**WD_REPEATS_REGION domain-containing protein (LOC100779302) in Glycine max**

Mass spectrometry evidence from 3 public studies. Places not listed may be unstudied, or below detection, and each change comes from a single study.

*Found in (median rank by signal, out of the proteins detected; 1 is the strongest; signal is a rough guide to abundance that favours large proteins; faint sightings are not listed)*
• leaf [no. 1400 of 7200 (1 study)]
• root [no. 1200 of 5500 (1 study)]
• radicle [no. 1000 of 3100 (1 study)]